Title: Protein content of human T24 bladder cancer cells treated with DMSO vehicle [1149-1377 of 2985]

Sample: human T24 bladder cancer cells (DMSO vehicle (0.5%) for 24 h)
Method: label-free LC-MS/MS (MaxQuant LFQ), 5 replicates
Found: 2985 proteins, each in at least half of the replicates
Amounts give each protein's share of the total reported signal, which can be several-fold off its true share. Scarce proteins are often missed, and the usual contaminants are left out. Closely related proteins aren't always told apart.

gene_name	description	amount (ppm)	seen_in
SEC61B	Protein transport protein Sec61 subunit beta	93	5/5
MCCC2	Methylcrotonoyl-CoA carboxylase beta chain, mitochondrial	93	5/5
INF2	Inverted formin-2	93	5/5
U2AF1	Splicing factor U2AF 35 kDa subunit	93	5/5
KMT2A	Histone-lysine N-methyltransferase 2A	93	4/5
CSNK2A2	Casein kinase II subunit alpha'	93	5/5
KIFBP	KIF-binding protein	93	5/5
CTNNB1	Catenin beta-1	92	5/5
CPOX	Oxygen-dependent coproporphyrinogen-III oxidase, mitochondrial	92	5/5
FARSA	Phenylalanine--tRNA ligase alpha subunit	92	5/5
PODXL	Podocalyxin	92	5/5
TM9SF2	Transmembrane 9 superfamily member 2	92	5/5
RIC8A	Chaperone Ric-8A	92	5/5
NCAPH	Condensin complex subunit 2	92	5/5
PSMB4	Proteasome subunit beta type-4	92	5/5
RRM2	Ribonucleoside-diphosphate reductase subunit M2	91	5/5
AP1G1	AP-1 complex subunit gamma-1	91	5/5
ABCF1	ATP-binding cassette sub-family F member 1	91	5/5
SAMM50	Sorting and assembly machinery component 50 homolog	91	5/5
BAG2	BAG family molecular chaperone regulator 2	90	5/5
CUL1	Cullin-1	90	5/5
PPP1CB	Serine/threonine-protein phosphatase PP1-beta catalytic subunit	90	5/5
GOLGB1	Golgin subfamily B member 1	90	5/5
EIF3H	Eukaryotic translation initiation factor 3 subunit H	90	5/5
SNRPB2	U2 small nuclear ribonucleoprotein B''	90	5/5
VPS4A	Vacuolar protein sorting-associated protein 4A	89	5/5
ZNF185	Zinc finger protein 185	89	5/5
EEA1	Early endosome antigen 1	89	5/5
EXOSC10	Exosome complex component 10	89	5/5
HNRNPH3	Heterogeneous nuclear ribonucleoprotein H3	89	5/5
PTPA	Serine/threonine-protein phosphatase 2A activator	88	5/5
MYO1B	Unconventional myosin-Ib	88	5/5
ADSS2	Adenylosuccinate synthetase isozyme 2	88	5/5
IFI16	Gamma-interferon-inducible protein 16	88	5/5
VPS29	Vacuolar protein sorting-associated protein 29	87	5/5
WDR18	WD repeat-containing protein 18	87	5/5
COX5B	Cytochrome c oxidase subunit 5B, mitochondrial	87	5/5
RBM26	RNA-binding protein 26	87	5/5
SEC11A	Signal peptidase complex catalytic subunit SEC11A	87	5/5
MOV10	Helicase MOV-10	87	5/5
SERPINB8	Serpin B8	87	5/5
NOMO1/NOMO2/NOMO3	BOS complex subunit NOMO1	86	5/5
SBDS	Ribosome maturation protein SBDS	86	5/5
PACSIN2	Protein kinase C and casein kinase substrate in neurons protein 2	86	5/5
SNX1	Sorting nexin-1	86	5/5
STK24	Serine/threonine-protein kinase 24	86	5/5
SLC25A12	Electrogenic aspartate/glutamate antiporter SLC25A12, mitochondrial	86	5/5
NUP85	Nuclear pore complex protein Nup85	86	5/5
LARP1	La-related protein 1	86	5/5
COPS3	COP9 signalosome complex subunit 3	85	5/5
PRPF3	U4/U6 small nuclear ribonucleoprotein Prp3	85	5/5
PEPD	Xaa-Pro dipeptidase	85	5/5
KLC1	Kinesin light chain 1	84	5/5
ATP5ME	ATP synthase F(0) complex subunit e, mitochondrial	84	5/5
TCOF1	Treacle protein	84	5/5
PPP1R12A	Protein phosphatase 1 regulatory subunit 12A	84	5/5
IPO9	Importin-9	84	5/5
RO60	RNA-binding protein RO60	84	5/5
SEC23A	Protein transport protein Sec23A	84	5/5
TUBG1/TUBG2	Tubulin gamma-1 chain	84	5/5
CPSF1	Cleavage and polyadenylation specificity factor subunit 1	83	5/5
ABHD12	Lysophosphatidylserine lipase ABHD12	83	5/5
NCSTN	Nicastrin	83	5/5
ALDH3A2	Aldehyde dehydrogenase family 3 member A2	83	5/5
NEDD8	Ubiquitin-like protein NEDD8	83	5/5
MRPL44	Large ribosomal subunit protein mL44	83	5/5
NDUFV1	NADH dehydrogenase [ubiquinone] flavoprotein 1, mitochondrial	83	5/5
VAPA	Vesicle-associated membrane protein-associated protein A	83	5/5
VASP	Vasodilator-stimulated phosphoprotein	83	5/5
DNAJC8	DnaJ homolog subfamily C member 8	82	5/5
ACIN1	Apoptotic chromatin condensation inducer in the nucleus	82	5/5
SMCHD1	Structural maintenance of chromosomes flexible hinge domain-containing protein 1	82	5/5
HRAS	GTPase HRas	82	5/5
GCC2	GRIP and coiled-coil domain-containing protein 2	82	5/5
RTN3	Reticulon-3	82	5/5
SCAMP3	Secretory carrier-associated membrane protein 3	82	5/5
RRP1B	Ribosomal RNA processing protein 1 homolog B	82	5/5
ENG	Endoglin	82	5/5
AKR1A1	Aldo-keto reductase family 1 member A1	82	5/5
LONP1	Lon protease homolog, mitochondrial	82	5/5
SERBP1	SERPINE1 mRNA-binding protein 1	82	5/5
S100A13	Protein S100-A13	81	5/5
PGLS	6-phosphogluconolactonase	81	5/5
EMC1	ER membrane protein complex subunit 1	81	5/5
PRKAR2A	cAMP-dependent protein kinase type II-alpha regulatory subunit	81	5/5
TSPO	Translocator protein	81	5/5
PSMF1	Proteasome inhibitor PI31 subunit	81	5/5
CNN2	Calponin-2	81	5/5
MPDU1	Mannose-P-dolichol utilization defect 1 protein	81	5/5
RALA	Ras-related protein Ral-A	81	5/5
FKBP3	Peptidyl-prolyl cis-trans isomerase FKBP3	80	5/5
GGH	Gamma-glutamyl hydrolase	80	5/5
TM9SF4	Transmembrane 9 superfamily member 4	80	5/5
CPSF2	Cleavage and polyadenylation specificity factor subunit 2	80	5/5
MTHFD2	Bifunctional methylenetetrahydrofolate dehydrogenase/cyclohydrolase, mitochondrial	80	5/5
UROD	Uroporphyrinogen decarboxylase	80	5/5
PTMA	Prothymosin alpha	80	5/5
GNS	N-acetylglucosamine-6-sulfatase	80	5/5
EIF1AX/EIF1AY	Eukaryotic translation initiation factor 1A, X-chromosomal	80	5/5
EXOSC6	Exosome complex component MTR3	80	5/5
SQSTM1	Sequestosome-1	80	5/5
L1CAM	Neural cell adhesion molecule L1	79	5/5
TEX10	Testis-expressed protein 10	79	5/5
PGAM5	Serine/threonine-protein phosphatase PGAM5, mitochondrial	79	5/5
NAA50	N-alpha-acetyltransferase 50	79	5/5
IGF2R	Cation-independent mannose-6-phosphate receptor	79	5/5
GET3	ATPase GET3	78	5/5
SCARB2	Lysosome membrane protein 2	78	5/5
DDX39A	ATP-dependent RNA helicase DDX39A	78	5/5
TRMT112	Multifunctional methyltransferase subunit TRM112-like protein	78	5/5
CNBP	CCHC-type zinc finger nucleic acid binding protein	78	5/5
TMEM214	Transmembrane protein 214	78	5/5
PTRH2	Peptidyl-tRNA hydrolase 2, mitochondrial	78	5/5
GATAD2B	Transcriptional repressor p66-beta	78	5/5
GTF2F2	General transcription factor IIF subunit 2	78	5/5
DHCR7	7-dehydrocholesterol reductase	78	5/5
NDUFA8	NADH dehydrogenase [ubiquinone] 1 alpha subcomplex subunit 8	78	5/5
THOP1	Thimet oligopeptidase	78	5/5
YBX3	Y-box-binding protein 3	77	5/5
AP2M1	AP-2 complex subunit mu	77	5/5
AGK	Acylglycerol kinase, mitochondrial	77	5/5
AAAS	Aladin	77	5/5
NIPSNAP3A	Protein NipSnap homolog 3A	77	5/5
S100A11	Protein S100-A11	77	5/5
LAMTOR3	Ragulator complex protein LAMTOR3	76	5/5
TRIP12	E3 ubiquitin-protein ligase TRIP12	76	5/5
TIAL1	Nucleolysin TIAR	76	5/5
PPIF	Peptidyl-prolyl cis-trans isomerase F, mitochondrial	76	5/5
KIF2A	Kinesin-like protein KIF2A	76	5/5
MSH6	DNA mismatch repair protein Msh6	76	5/5
NCLN	BOS complex subunit NCLN	76	5/5
AFG3L2	Mitochondrial inner membrane m-AAA protease component AFG3L2	76	5/5
CRTAP	Cartilage-associated protein	75	5/5
SFXN3	Sideroflexin-3	75	5/5
CTSA	Lysosomal protective protein	75	5/5
MMUT	Methylmalonyl-CoA mutase, mitochondrial	75	5/5
SNX2	Sorting nexin-2	75	5/5
ESYT2	Extended synaptotagmin-2	75	5/5
TRMT10C	tRNA methyltransferase 10 homolog C	75	5/5
CSTF3	Cleavage stimulation factor subunit 3	75	5/5
DNAJB1	DnaJ homolog subfamily B member 1	74	5/5
PYCR2	Pyrroline-5-carboxylate reductase 2	74	5/5
MAVS	Mitochondrial antiviral-signaling protein	74	5/5
FKBP10	Peptidyl-prolyl cis-trans isomerase FKBP10	74	5/5
POLR2H	DNA-directed RNA polymerases I, II, and III subunit RPABC3	74	5/5
ADNP	Activity-dependent neuroprotector homeobox protein	74	5/5
MTAP	S-methyl-5'-thioadenosine phosphorylase	74	5/5
CRNKL1	Crooked neck-like protein 1	74	5/5
TOMM22	Mitochondrial import receptor subunit TOM22 homolog	74	5/5
SRSF11	Serine/arginine-rich splicing factor 11	74	5/5
SPTLC1	Serine palmitoyltransferase 1	74	5/5
DDX50	ATP-dependent RNA helicase DDX50	74	5/5
CAPG	Macrophage-capping protein	74	5/5
ARHGEF2	Rho guanine nucleotide exchange factor 2	74	5/5
THYN1	Thymocyte nuclear protein 1	74	5/5
NDUFA10	NADH dehydrogenase [ubiquinone] 1 alpha subcomplex subunit 10, mitochondrial	73	5/5
EWSR1	RNA-binding protein EWS	73	5/5
EDC4	Enhancer of mRNA-decapping protein 4	73	5/5
POP1	Ribonucleases P/MRP protein subunit POP1	73	5/5
SCRN1	Secernin-1	73	5/5
STAG2	Cohesin subunit SA-2	73	5/5
EMC2	ER membrane protein complex subunit 2	73	5/5
ARL8B/ARL8A	ADP-ribosylation factor-like protein 8B	72	5/5
NOC2L	Nucleolar complex protein 2 homolog	72	5/5
SPCS2	Signal peptidase complex subunit 2	72	5/5
TOP3A/TOP3B	DNA topoisomerase 3-alpha	72	5/5
ZMPSTE24	CAAX prenyl protease 1 homolog	72	5/5
NUP107	Nuclear pore complex protein Nup107	72	5/5
H1-10	Histone H1.10	71	5/5
EMG1	Ribosomal RNA small subunit methyltransferase NEP1	71	5/5
SUN2	SUN domain-containing protein 2	71	5/5
MRPL3	Large ribosomal subunit protein uL3m	71	5/5
ELOC	Elongin-C	71	5/5
NUDCD1	NudC domain-containing protein 1	71	5/5
TMX3	Protein disulfide-isomerase TMX3	71	5/5
DAZAP1	DAZ-associated protein 1	71	5/5
SEPTIN8	Septin-8	71	5/5
HDAC2	Histone deacetylase 2	70	5/5
ECE1	Endothelin-converting enzyme 1	70	5/5
HDHD5	Haloacid dehalogenase-like hydrolase domain-containing 5	70	5/5
CLPB	Mitochondrial disaggregase	70	5/5
NDUFA13	NADH dehydrogenase [ubiquinone] 1 alpha subcomplex subunit 13	70	5/5
TACO1	Translational activator of cytochrome c oxidase 1	70	5/5
PPA2	Inorganic pyrophosphatase 2, mitochondrial	70	5/5
CLINT1	Clathrin interactor 1	70	5/5
HACD3	Very-long-chain (3R)-3-hydroxyacyl-CoA dehydratase 3	70	5/5
NAE1	NEDD8-activating enzyme E1 regulatory subunit	70	5/5
MRPS34	Small ribosomal subunit protein mS34	70	5/5
NUP43	Nucleoporin Nup43	70	5/5
DBNL	Drebrin-like protein	70	5/5
SUB1	Activated RNA polymerase II transcriptional coactivator p15	69	5/5
PNN	Pinin	69	5/5
RAC1	Ras-related C3 botulinum toxin substrate 1	69	5/5
PGRMC2	Membrane-associated progesterone receptor component 2	69	5/5
DHX29	ATP-dependent RNA helicase DHX29	69	5/5
HSDL2	Hydroxysteroid dehydrogenase-like protein 2	68	5/5
M6PR	Cation-dependent mannose-6-phosphate receptor	68	5/5
CDS2	Phosphatidate cytidylyltransferase 2	68	5/5
LYPLA1	Acyl-protein thioesterase 1	68	5/5
RER1	Protein RER1	68	5/5
INTS3	Integrator complex subunit 3	68	5/5
RFC3	Replication factor C subunit 3	68	5/5
SPCS3	Signal peptidase complex subunit 3	68	5/5
MRI1	Methylthioribose-1-phosphate isomerase	68	5/5
AQR	RNA helicase aquarius	68	5/5
HADH	Hydroxyacyl-coenzyme A dehydrogenase, mitochondrial	67	5/5
STAT1	Signal transducer and activator of transcription 1-alpha/beta	67	5/5
DARS2	Aspartate--tRNA ligase, mitochondrial	67	5/5
GDI1	Rab GDP dissociation inhibitor alpha	67	5/5
NUTF2	Nuclear transport factor 2	67	5/5
GSR	Glutathione reductase, mitochondrial	67	5/5
LPCAT1	Lysophosphatidylcholine acyltransferase 1	67	5/5
HK2	Hexokinase-2	67	5/5
MRPS16	Small ribosomal subunit protein bS16m	67	5/5
NOL9	Polynucleotide 5'-hydroxyl-kinase NOL9	67	5/5
BAZ1B	Tyrosine-protein kinase BAZ1B	66	5/5
MCAM	Cell surface glycoprotein MUC18	66	5/5
ARPC5L	Actin-related protein 2/3 complex subunit 5-like protein	66	5/5
NCOA5	Nuclear receptor coactivator 5	66	5/5
CAPZA2	F-actin-capping protein subunit alpha-2	66	5/5
ATP5F1D	ATP synthase F(1) complex subunit delta, mitochondrial	66	4/5
NOP58	Nucleolar protein 58	66	5/5
IDH3G	Isocitrate dehydrogenase [NAD] subunit gamma, mitochondrial	66	5/5
UCHL5	Ubiquitin carboxyl-terminal hydrolase isozyme L5	66	5/5
PTCD3	Small ribosomal subunit protein mS39	66	5/5
USP9X	Ubiquitin carboxyl-terminal hydrolase 9X	66	5/5
ACTBL2	Beta-actin-like protein 2	66	5/5
CLTA	Clathrin light chain A	66	5/5
DHFR	Dihydrofolate reductase	65	5/5